== Large ribosomal subunit protein bL32m (mrpl-32) in Caenorhabditis elegans [Q04907] ==

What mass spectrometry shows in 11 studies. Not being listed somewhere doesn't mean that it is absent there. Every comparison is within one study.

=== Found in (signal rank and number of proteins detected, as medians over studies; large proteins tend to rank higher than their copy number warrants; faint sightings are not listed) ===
• whole body — rank 2000 of 5100 (5 studies, 1400 to 3200)
• L4 larva — rank 2700 of 6000 (1 study)
• whole organism — rank 2500 of 4500 (2 studies, 1900 to 3200)
• young adult — rank 2800 of 4900 (1 study)
• whole animal — rank 3500 of 5500 (2 studies, 3100 to 4000)

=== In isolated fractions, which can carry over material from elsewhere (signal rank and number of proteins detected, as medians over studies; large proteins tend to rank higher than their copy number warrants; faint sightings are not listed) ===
• L4 larva, mitochondria — rank 1400 of 5900 (1 study)

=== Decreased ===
• whole adult C. elegans worms; day 15 vs day 1 of adulthood, wild type: 3.2x (n=4)
• whole adult Caenorhabditis elegans worms fed E. coli HT115; adult day 12 vs adult day 2, both control RNAi: 1.6x (n=5)